# Ribonucleoside-diphosphate reductase small chain (5573705) in Aedes aegypti

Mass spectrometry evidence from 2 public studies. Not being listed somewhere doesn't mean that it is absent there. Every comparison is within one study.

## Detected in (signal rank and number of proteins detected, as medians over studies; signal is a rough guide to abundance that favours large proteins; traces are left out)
- Aag-2 cells (Aedes aegypti with Chikungunya virus): rank 330 of 1300 (1 study)
- Aag-2 cells: rank 430 of 1400 (1 study)
- testis (Aedes aegypti with Wolbachia pipientis): rank 1200 of 2400 (1 study)